retr-1 – Retrotransposon-like protein 1, Caenorhabditis elegans [P34431]

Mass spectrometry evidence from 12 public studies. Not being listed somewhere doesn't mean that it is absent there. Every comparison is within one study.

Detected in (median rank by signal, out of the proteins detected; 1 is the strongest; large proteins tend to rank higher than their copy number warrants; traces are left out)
* gonad | no. 520 of 2500 (1 study)
* young adult | no. 1200 of 5400 (1 study)
* whole animal | no. 2300 of 5500 (2 studies, 1400 to 3100)
* whole organism | no. 2200 of 4800 (4 studies, 1700 to 3200)
* whole body | no. 2300 of 5100 (4 studies, 1500 to 3000)

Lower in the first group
* day 5 vs day 1 of adulthood, wild type — whole adult C. elegans worms — 4.6x (n=4)
* adult day 12 vs adult day 2, both control RNAi — whole adult Caenorhabditis elegans worms fed E. coli HT115 — 2.3x (n=5)
* metformin (100 mM) vs untreated, in wild-type worms — whole wild-type Caenorhabditis elegans worms grown on E. coli — 1.6x (n=3)

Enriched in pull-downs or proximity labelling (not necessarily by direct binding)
* UV-crosslinked vs non-crosslinked oligo(dT) capture, vhl-1(ok161) mutant — oligo(dT) pull-downs from young adult vhl-1(ok161) mutant Caenorhabditis elegans worms — quantified only in vhl-1 crosslinked (n=2)

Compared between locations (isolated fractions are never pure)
* gonad vs intestine, tissue pooled from five worms — Caenorhabditis elegans — 7.6x higher (n=4)